**Drosophila melanogaster Ggamma30A, Guanine nucleotide-binding protein subunit gamma-e [Q9NFZ3]**

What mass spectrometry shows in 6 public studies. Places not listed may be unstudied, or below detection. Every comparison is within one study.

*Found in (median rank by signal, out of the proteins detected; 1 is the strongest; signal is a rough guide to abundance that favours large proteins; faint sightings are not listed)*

* larva; no. 830 of 5000 (1 study)
* prepupa; no. 1400 of 6900 (1 study)
* head; no. 1300 of 5300 (3 studies, 160 to 2000)

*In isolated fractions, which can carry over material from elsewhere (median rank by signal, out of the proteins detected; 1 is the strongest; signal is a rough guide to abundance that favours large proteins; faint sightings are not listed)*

* brain, mitochondria; no. 200 of 2000 (1 study)

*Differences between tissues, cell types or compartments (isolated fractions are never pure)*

* jump muscle vs flight muscle [Drosophila melanogaster]: 2.2× higher (n=2)